## Danio rerio carnitine O-palmitoyltransferase (cpt1aa)

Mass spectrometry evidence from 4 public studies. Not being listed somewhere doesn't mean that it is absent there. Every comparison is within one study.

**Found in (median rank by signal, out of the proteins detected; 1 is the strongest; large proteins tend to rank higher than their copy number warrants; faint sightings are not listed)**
liver: no. 800 of 5200 (1 study)
sperm: no. 1600 of 4700 (1 study)
PAC2 cells: no. 2600 of 6400 (1 study)

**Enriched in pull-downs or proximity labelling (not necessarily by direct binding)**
AHA-labeled (4 mM, 48 h) vs unlabeled control — BONCAT (DBCO-agarose click) pull-downs from whole zebrafish larvae — 4.4-fold (n=3)